**Arabidopsis thaliana DGS1, Protein DGS1, mitochondrial**

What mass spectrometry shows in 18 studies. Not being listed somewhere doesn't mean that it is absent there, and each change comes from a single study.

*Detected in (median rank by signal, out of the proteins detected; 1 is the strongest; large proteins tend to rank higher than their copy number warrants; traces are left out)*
cell suspension culture  #820 of 4800 (1 study)
cultured cells  #1700 of 5100 (2 studies, 1500 to 1900)
mature pollen  #1900 of 3700 (1 study)
seedling  #3200 of 4800 (4 studies, 2300 to 3900)
seed  #4400 of 7800 (1 study)
root  #4400 of 7600 (3 studies, 2900 to 4800)
whole plant  #6100 of 10000 (1 study)

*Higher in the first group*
pNHP1 line vs wild type, in leaves of 28-day-old Arabidopsis thaliana plants: 1.8-fold (n=3)
pNHP2 line vs wild type, in leaves of 28-day-old Arabidopsis thaliana plants: 2-fold (n=3)

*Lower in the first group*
Cvi-0 vs Col-0, imbibed seeds, polysomal fraction, in seeds of Arabidopsis thaliana accession Cvi-0 vs seeds of Arabidopsis thaliana accession Col-0: 2.5-fold (n=3)
carbon starvation vs control with carbon, in atg7 knockout, in Arabidopsis thaliana plants: 1.5-fold (n=4)

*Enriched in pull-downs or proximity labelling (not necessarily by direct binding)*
IMTACT affinity-purified vs crude mitochondrial fraction, flower buds, in mitochondria from flower buds of Arabidopsis thaliana expressing the IMTACT construct: 3.6-fold (n=4)
mRACE pull-down of MTF-labelled mitochondria vs wild-type negative control, seedlings, in mRACE affinity purifications from seedlings of Arabidopsis thaliana: 3-fold (n=4)